**Mus musculus Boc (Brother of CDO)**

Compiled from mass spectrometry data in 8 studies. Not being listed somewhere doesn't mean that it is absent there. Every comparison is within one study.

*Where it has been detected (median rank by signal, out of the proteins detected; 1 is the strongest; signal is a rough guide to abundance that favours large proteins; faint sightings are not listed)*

  thoracic aorta  rank 250 of 7900 (1 study)
  kidney tubules  rank 1800 of 6600 (1 study)
  cerebrospinal fluid  rank 1200 of 2100 (2 studies, 1100 to 1200)
  blood plasma  rank 1500 of 2400 (1 study)
  visceral adipose tissue  rank 5500 of 8700 (1 study)
  subcutaneous adipose tissue  rank 6000 of 8700 (1 study)

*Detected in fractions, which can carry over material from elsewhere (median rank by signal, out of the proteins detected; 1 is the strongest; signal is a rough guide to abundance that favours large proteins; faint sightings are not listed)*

  cancer-associated fibroblasts, culture medium  rank 480 of 3400 (1 study)

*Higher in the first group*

  pexidartinib (PLX3397) microglia depletion vs untreated control — cerebrospinal fluid of 3-month-old C57BL/6J mice — 1.7-fold (n=9)

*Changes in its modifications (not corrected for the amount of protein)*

  T820 O-GalNAc glycosylation (Q6AZB0): Galnt3 knockout vs wild type — submandibular gland of six-month-old male mice — 2.6-fold lower (n=2)